PXA2 (Peroxisomal long-chain fatty acid import protein 1), Saccharomyces cerevisiae [P34230]

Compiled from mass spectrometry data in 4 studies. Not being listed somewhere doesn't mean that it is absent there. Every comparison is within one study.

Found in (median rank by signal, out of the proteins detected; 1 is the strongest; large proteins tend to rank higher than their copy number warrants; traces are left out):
- meiotic cells	no. 1600 of 2600 (1 study)

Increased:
- whole cells of Saccharomyces cerevisiae strain BY4741; oleate vs glucose as carbon source: quantified only in oleate (n=4)

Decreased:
- Saccharomyces cerevisiae chemostat cultures at dilution rate 0.2 per hour; nitrogen limitation (C/N 30) vs carbon limitation: 2.8-fold (n=2)
- Saccharomyces cerevisiae chemostat cultures at dilution rate 0.2 per hour; nitrogen limitation (C/N 50) vs carbon limitation: 2.6-fold (n=2)
- Saccharomyces cerevisiae chemostat cultures at dilution rate 0.2 per hour; nitrogen limitation (C/N 115) vs carbon limitation: 2.5-fold (n=2)
- mitochondria isolated from Saccharomyces cerevisiae YPH499 cells; 37 °C vs 23 °C in wild type: 3.4-fold (n=4)